VC_2289, FAD:protein FMN transferase, Vibrio cholerae

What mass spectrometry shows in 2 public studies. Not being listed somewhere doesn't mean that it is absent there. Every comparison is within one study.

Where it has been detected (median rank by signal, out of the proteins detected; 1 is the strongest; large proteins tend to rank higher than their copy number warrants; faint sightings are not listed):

- cultured cells [no. 340 of 2200 (1 study)]

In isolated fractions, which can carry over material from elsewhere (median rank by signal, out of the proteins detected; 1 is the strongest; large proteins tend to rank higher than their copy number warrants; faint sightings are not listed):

- cultured cells, membranes [no. 230 of 1700 (1 study)]

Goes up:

- luxO and hapR double knockout vs luxO knockout [Vibrio cholerae cells]: 1.4x (n=4)

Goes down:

- luxO knockout vs wild type [Vibrio cholerae cells]: 1.3x (n=4)